# Nol9, Nucleolar protein 9 in Rattus norvegicus [A0A8I5YBW7]

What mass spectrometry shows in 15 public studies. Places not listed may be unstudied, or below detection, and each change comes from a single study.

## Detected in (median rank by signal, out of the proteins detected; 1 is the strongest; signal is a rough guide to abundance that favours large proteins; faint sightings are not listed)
* heart primordium — no. 1600 of 7200 (1 study)
* bone marrow mesenchymal stromal cells — no. 2300 of 7300 (1 study)
* primitive heart tube — no. 2300 of 7100 (1 study)
* INS-1 cells — no. 2300 of 5000 (1 study)
* Sertoli cells — no. 2200 of 4400 (1 study)
* astrocytes — no. 2200 of 3700 (1 study)
* atrial cardiomyocytes — no. 2500 of 4400 (1 study)
* R28 cells — no. 2700 of 4200 (1 study)
* thymus — no. 2600 of 3800 (1 study)
* INS-1E cells — no. 4500 of 10000 (1 study)
* neurointermediate lobe of pituitary — no. 4300 of 7400 (2 studies, 4300 to 4400)

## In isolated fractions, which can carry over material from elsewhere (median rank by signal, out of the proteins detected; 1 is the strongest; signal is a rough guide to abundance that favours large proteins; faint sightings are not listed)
* INS-1E cells, nucleus — no. 1200 of 9300 (1 study)
* liver, microsomes — no. 1600 of 5400 (1 study)

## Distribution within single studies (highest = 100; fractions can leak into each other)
* fractions of INS-1E cells: nucleus 100, membranes 13, whole 10, cytoplasm 2

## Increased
* 3D spheroid culture vs 2D monolayer culture [primary cells from DMBA-induced mammary tumours of female Wistar rats, expanded in culture]: 1.7× (n=5)

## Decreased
* angiotumoroid (tumor cells plus microvascular fragments) vs microvascular fragment spheroid [angiotumoroids of primary rat breast tumor cells co-cultured with adipose-derived microvascular fragments in low-attachment culture vs spheroids of rat adipose-derived microvascular fragments grown in low-attachment culture]: 2.3× (n=4)
* 3 days of differentiation vs undifferentiated myoblasts [membrane-enriched fraction of rat L6 myoblast cell line differentiated into myotubes]: 1.3× (n=3)
* 7-day myotubes vs undifferentiated myoblasts [membrane-enriched fraction of rat L6 myoblast cell line differentiated into myotubes]: 1.3× (n=3)

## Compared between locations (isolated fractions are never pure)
* cytoplasm vs total lysate [Rattus norvegicus INS-1E cells]: 7.2× lower (n=3)
* nucleus vs total lysate [Rattus norvegicus INS-1E cells]: 9.5× higher (n=3)